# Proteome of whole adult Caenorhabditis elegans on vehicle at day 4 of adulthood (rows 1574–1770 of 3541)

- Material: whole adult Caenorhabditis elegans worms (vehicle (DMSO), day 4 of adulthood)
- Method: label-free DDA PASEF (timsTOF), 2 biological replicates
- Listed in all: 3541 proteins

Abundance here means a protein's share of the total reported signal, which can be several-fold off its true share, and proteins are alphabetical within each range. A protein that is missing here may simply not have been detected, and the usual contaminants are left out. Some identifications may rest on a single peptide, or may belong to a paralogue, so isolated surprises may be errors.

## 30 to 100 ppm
Acyl-coenzyme A oxidase acox-1.2 (acox-1.2) [O62137]; Aldehyde dehydrogenase domain-containing protein (alh-12) [Q7Z1Q3]; Chromatin target of PRMT1 protein C-terminal domain-containing protein (aly-3) [Q21559]; Actin-related protein 2/3 complex subunit (arx-3) [A0A3P6PCS5]; Uncharacterized protein (B0379.1) [Q9XU45]; ATP-dependent RNA helicase (B0511.6) [O61815]; Uncharacterized protein byn-1 (byn-1) [Q20932]; RRM domain-containing protein (C02B10.4) [O44444]; Probable protein disulfide-isomerase A4 (C14B9.2) [P34329]; Palmitoyl-CoA hydrolase (C17C3.1) [B0M0L9]; protein-disulfide reductase (C30H6.8) [Q9XVR3]; Acyl-coenzyme A thioesterase 8 (C37H5.13) [Q95Q68]; RNA-binding S4 domain-containing protein (C47B2.9) [Q9U3L4]; Putative carbonic anhydrase 3 (cah-3) [Q27504]; CCR4-NOT transcription complex subunit 7 (ccf-1) [Q17345]; Probable holocytochrome-c-type synthase (cchl-1) [P53703]; SH3 domain-containing protein (cdap-2) [Q6A573]; Cell division cycle 5-like protein (cdc-5l) [G5EFC4]; CaDmium Responsive (cdr-2) [G5ECX9]; Conserved Edge Expressed protein (cee-1) [Q19824]; T20D4.11-like domain-containing protein (CELE_D1086.1) [O17726]; T20D4.11-like domain-containing protein (CELE_D1086.3) [O17725].
Ribulose-phosphate 3-epimerase (CELE_F08F8.7) [Q95ZW2]; Ribosome assembly factor mrt4 (CELE_F10E7.5) [Q19302]; Small-subunit processome Utp12 domain-containing protein (CELE_F13H8.2) [Q19433]; Aspartate dehydrogenase domain-containing protein (CELE_F17C8.9) [C0P278]; Signal recognition particle 54 kDa protein (CELE_F21D5.7) [G5EE80]; MOSC domain-containing protein (CELE_F22B8.7) [O45394]; ANK_REP_REGION domain-containing protein (CELE_F22G12.4) [O45398]; Regulator of microtubule dynamics protein 1 (CELE_F33H2.6) [O62216]; 5'-deoxynucleotidase HDDC2 (CELE_F45F2.9) [E1B6Q7]; Ribosomal L1 domain-containing protein (CELE_F53F4.11) [Q20720]; ATP-dependent RNA helicase (CELE_F55F8.2) [P91340]; BCAS3 WD40 domain-containing protein (CELE_F56C9.10) [A0A486WX46]; AAA+ ATPase domain-containing protein (CELE_F56F11.4) [Q9TZ65]; CHK kinase-like domain-containing protein (CELE_F58B4.5) [Q20974]; NADP-dependent oxidoreductase domain-containing protein (CELE_K07C5.2) [Q21274]; MARVEL domain-containing protein (CELE_K09G1.1) [Q9XVL1]; Transmembrane protein 245 (CELE_M01F1.4) [Q21453]; 30S ribosomal protein S15 (CELE_M02H5.8) [A0A0K3AVS5]; EGF-like domain-containing protein (CELE_R09H10.5) [Q21884]; CUB domain-containing protein (CELE_R10H10.3) [Q21916]; DUF2846 domain-containing protein (CELE_R148.3) [H2KZA5]; Ubiquitin carboxyl-terminal hydrolase 47 (CELE_T05H10.1) [Q22240].
THO complex subunit 2 (CELE_T21B10.3) [Q22624]; Hepatocellular carcinoma-associated antigen 59 (CELE_T23G11.4) [Q9XVH9]; Retinoid-inducible serine carboxypeptidase (CELE_Y32F6A.5) [G5EDP0]; Armadillo-type protein (CELE_Y38E10A.22) [H2KMK6]; Late endosomal/lysosomal adaptor and MAPK and MTOR activator 1 (CELE_Y45G5AL.1) [H2L0K4]; DeHydrogenases, Short chain (CELE_Y47G6A.21) [Q9BL81]; Homeobox protein cut-like (CELE_Y56A3A.7) [Q9U222]; AB hydrolase-1 domain-containing protein (CELE_Y73C8B.3) [Q9N4E2]; Abnormal cell migration protein 18-like fibronectin type I domain-containing protein (CELE_ZC412.3) [A0A1C3NSL5]; Protein NATD1 (CELE_ZK1098.11) [G5EE42]; Disease resistance R13L4/SHOC-2-like LRR domain-containing protein (CELE_ZK546.2) [Q23526]; Carboxylesterase type B domain-containing protein (cest-4) [O45083]; EF-hand domain-containing protein (chpf-1) [Q23643]; 2-methoxy-6-polyprenyl-1,4-benzoquinol methylase, mitochondrial (coq-5) [P34666]; Coronin-like protein cor-1 (cor-1) [Q21624]; carnitine O-palmitoyltransferase (cpt-1) [Q9U2F2]; Tyrosine-protein kinase csk-1 (csk-1) [G5ECJ6]; COP9 signalosome complex subunit 1 (csn-1) [Q9GS00]; COP9 signalosome complex subunit 4 (csn-4) [Q9N359]; Mammalian cell Death Associated Protein related (dap-1) [Q22850]; RNA helicase (ddx-27) [Q95XM9]; Retinol dehydrogenase 7 (dhs-20) [Q20012].
DIS3-like exonuclease 2 (disl-2) [Q09568]; DyNactin Complex component (dnc-3) [Q965K5]; Dipeptidyl peptidase family member 2 (dpf-2) [Q18253]; Transcription factor dpl-1 (dpl-1) [Q22703]; Prolyl 4-hydroxylase subunit alpha-1 (dpy-18) [Q10576]; Long chain fatty acid elongase 1 (elo-1) [G5EEE5]; SH3 domain-containing protein (eps-8) [A0A4V0IJW4]; Enhancer of rudimentary homolog (erh-1) [Q22640]; Uncharacterized protein F07F6.4 (F07F6.4) [Q09531]; Uncharacterized protein F36G3.2 (F36G3.2) [Q09318]; Probable replication factor C subunit 5 (F44B9.8) [P34429]; Uncharacterized protein F44E2.8 (F44E2.8) [P34438]; UPF0587 protein F46B6.12 (F46B6.12) [Q9BI88]; Translation machinery-associated protein 7 homolog (F49C12.11) [Q20588]; Omega-3 fatty acid desaturase fat-1 (fat-1) [Q9NEQ0]; GST N-terminal domain-containing protein (faxc-1) [Q9NA74]; Protein phosphatase fem-2 (fem-2) [P49594]; peptidylprolyl isomerase (fkb-4) [Q23338]; peptidylprolyl isomerase (fkb-5) [P91180]; Flavin-containing monooxygenase (fmo-4) [G5EDG8]; Glutamate carboxypeptidase 2 homolog (gcp-2.1) [G8JYE4]; glutamine synthetase (gln-6) [O02225].
Glyoxalase 1 (glod-4) [Q09253]; Guanine nucleotide-binding protein G(o) subunit alpha (goa-1) [P51875]; Glutathione peroxidase (gpx-5) [Q93204]; glutathione transferase (gst-26) [Q9NAB4]; Glutathione S-transferase 4 (gst-4) [Q21355]; Beta-hexosaminidase A (hex-1) [Q22492]; Histidine triad nucleotide-binding protein 1 (hint-1) [P53795]; Histone 24 (his-24) [P10771]; Isocitrate dehydrogenase [NAD] subunit, mitochondrial (idhg-2) [Q95YD8]; MICOS complex subunit MIC60-2 (immt-2) [Q9XXN2]; K Homology domain-containing protein (imph-1) [K8ERX1]; inositol-polyphosphate 5-phosphatase (ipp-5) [A0A2K5AU07]; IST1 homolog (istr-1) [G5EDV6]; Uncharacterized protein K12H4.5 (K12H4.5) [P34526]; Glycoside hydrolase family 1 protein (klo-1) [Q18758]; Fatty acid-binding protein homolog 4 (lbp-4) [Q23092]; DIOX_N domain-containing protein (lin-40) [Q76NP4]; Lissencephaly-1 homolog (lis-1) [Q9NDC9]; Late endosomal/lysosomal adaptor and MAPK and MTOR activator 5 (lmtr-5) [O17268]; Protein lon-8 (lon-8) [G5EGH7]; Brix domain-containing protein (lpd-6) [O44991]; LNS2/PITP domain-containing protein (lpin-1) [Q9XXT5].
Methyltransferase domain-containing protein (metl-13) [Q17539]; K Homology domain-containing protein (mex-3) [Q95R07]; L-dopachrome isomerase (mif-1) [Q9U228]; Putative thiosulfate sulfurtransferase mpst-1 (mpst-1) [O17730]; Large ribosomal subunit protein uL24m (mrpl-24) [P91353]; Large ribosomal subunit protein mL38 (mrpl-38) [Q9BL86]; Large ribosomal subunit protein mL40 (mrpl-40) [Q9TZ90]; Large ribosomal subunit protein mL62 (mrpl-58) [Q95QC2]; Ig-like domain-containing protein (mrps-27) [G5ECC9]; Mitochondrial Ribosomal Protein, Small (mrps-28) [Q9XWP0]; Major sperm protein 10/36/56/76 (msp-10) [P05634]; mRNA transport homolog 4 (mtr-4) [Q23223]; Neuronal calcium sensor 2 (ncs-2) [P36609]; NADH dehydrogenase [ubiquinone] 1 beta subcomplex subunit 6 (ndub-6) [Q23597]; Nucleolar GTP-binding protein 2 (ngp-1) [Q9XXN4]; Nsp1_C domain-containing protein (npp-11) [O01576]; Nuclear pore protein (npp-13) [Q9BKT9]; Nuclear pore complex protein 14 (npp-14) [Q17602]; Nuclear pore complex protein npp-16 (npp-16) [Q7K6X4]; Cytosolic purine 5'-nucleotidase (ntfc-1) [Q9TZC8]; CCCH-type zinc finger protein oma-2 (oma-2) [Q23359]; Probable multifunctional protein ADE2 (paic-1) [Q10457].
Putative pachytene checkpoint protein 2 (pch-2) [Q09535]; Probable [pyruvate dehydrogenase (acetyl-transferring)] kinase, mitochondrial (pdhk-2) [Q02332]; Peptide transporter family 1 (pept-1) [Q21219]; Multidrug resistance protein pgp-3 (pgp-3) [P34713]; Serine/threonine-protein kinase plk-1 (plk-1) [P34331]; Phosphatidic acid phosphatase type 2/haloperoxidase domain-containing protein (plpp-1.2) [A8WFI4]; Calponin-homology (CH) domain-containing protein (plst-1) [U4PBU8]; 1-phosphatidylinositol-5-phosphate 4-kinase (ppk-2) [Q9BL73]; Prion-like-(Q/N-rich)-domain-bearing protein (pqn-27) [H2L2J5]; Piwi-like protein 1 (prg-1) [P90786]; Pre-mRNA-splicing factor 8 homolog (prp-8) [P34369]; Probable 26S proteasome non-ATPase regulatory subunit 9 (psmd-9) [Q10920]; Putative 6-pyruvoyl tetrahydrobiopterin synthase (ptps-1) [O02058]; Pyrroline-5-carboxylate reductase (pycr-1) [Q21544]; Multifunctional protein pyr-1 (pyr-1) [Q18990]; Ras-related protein Rab-10 (rab-10) [Q94148]; Ras-related protein Rab-18 (rab-18) [Q8MXS1]; GTP-binding protein (raga-1) [Q22743]; Probable histone-binding protein rba-1 (rba-1) [P90917]; Replication factor C subunit 2 (rfc-2) [O44175]; Regulation of longevity by E3 ubiquitin-protein ligase (rle-1) [O45962]; Large ribosomal subunit protein uL5A (rpl-11.1) [Q94300].
Putative ribosomal protein S6 kinase alpha-2 (rskn-2) [Q18846]; Probable splicing factor, arginine/serine-rich 2 (rsp-2) [Q23120]; RuvB-like 2 (ruvb-2) [Q9GZH2]; Neuroglian (sax-7) [Q53U87]; Mitochondrial import inner membrane translocase subunit TIM50 (scpl-4) [A0A486WU22]; Splicing factor 3B subunit 1 domain-containing protein (sftb-1) [G5EEQ8]; Sec1 family domain-containing protein 1 (sly-1) [A7LPF3]; Arf-GAP domain-containing protein (smap-1) [O18181]; Smu-1 suppressor of mec-8 and unc-52 protein (smu-1) [G5EEG7]; Alpha-soluble NSF attachment protein (snap-1) [Q18921]; U5 small nuclear ribonucleoprotein 200 kDa helicase (snrp-200) [Q9U2G0]; Spindle-defective protein 5 (spd-5) [P91349]; FAD/NAD(P)-binding domain-containing protein (sqrd-1) [O62133]; Serine or cysteine protease inhibitor (srp-1) [G5EE40]; SWI/SNF complex subunit SMARCC2 (swsn-1) [H8ESF3]; Cathepsin F (tag-196) [O16454]; Tubulin alpha-8 chain (tba-8) [P52274]; C-CAP/cofactor C-like domain-containing protein (tbcc-1) [Q3V5J2]; GYF domain-containing protein (teg-1) [Q9NAH3]; Pathogenesis-related protein 5-like (thn-2) [Q19876]; CUE domain-containing protein (tli-1) [Q93565]; GOLD domain-containing protein (tmed-4) [Q9U1Z4].
Troponin C, isoform 2 (tnc-2) [Q09665]; Troponin I 4 (tni-4) [O44572]; TropoNin T (tnt-3) [H2KYL8]; Embryonic developmental protein tofu-6 (tofu-6) [Q09293]; Protein tost-1 (tost-1) [Q18490]; TPX2 domain-containing protein (tpxl-1) [G5EDE7]; Thioredoxin (trx-4) [Q9TXY8]; Tumor susceptibility gene 101 protein (tsg-101) [O76258]; TspO/MBR family protein (tspo-1) [B3WFW9]; Transthyretin-like family protein (ttr-35) [Q19694]; Twinfilin (twf-2) [Q20173]; Ubiquitin-conjugating enzyme E2 G2 (ubc-14) [Q9U1Q1]; glucuronosyltransferase (ugt-41) [O16922]; Putative UDP-glucuronosyltransferase ugt-58 (ugt-58) [Q20086]; V-type proton ATPase 16 kDa proteolipid subunit c 1 (vha-1) [Q21898]; Importin N-terminal domain-containing protein (xpo-1) [Q23089]; Density-regulated protein homolog (Y47D3A.21) [Q9NAH4]; Ribosome production factor 2 homolog (Y54E10A.10) [Q9N3F0]; Uncharacterized protein ZK1073.1 (ZK1073.1) [O02485]; Probable ATP-dependent RNA helicase DDX55 homolog (ZK512.2) [P34640]; Probable adenylate kinase isoenzyme ZK673.2 (ZK673.2) [Q09629].